== ILF3, Interleukin enhancer binding factor 3, Oryctolagus cuniculus ==

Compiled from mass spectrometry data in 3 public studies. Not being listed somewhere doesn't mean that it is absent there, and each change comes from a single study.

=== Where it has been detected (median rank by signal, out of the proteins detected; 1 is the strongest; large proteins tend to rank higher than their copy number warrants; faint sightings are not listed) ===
- liver — #97 of 1100 (1 study)
- liver (Oryctolagus cuniculus with Rabbit haemorrhagic disease virus) — #120 of 1200 (1 study)
- heart left ventricle — #470 of 4300 (1 study)

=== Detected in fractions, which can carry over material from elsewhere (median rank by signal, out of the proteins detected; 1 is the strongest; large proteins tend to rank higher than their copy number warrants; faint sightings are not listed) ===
- brain, extracellular vesicles — #54 of 1600 (1 study)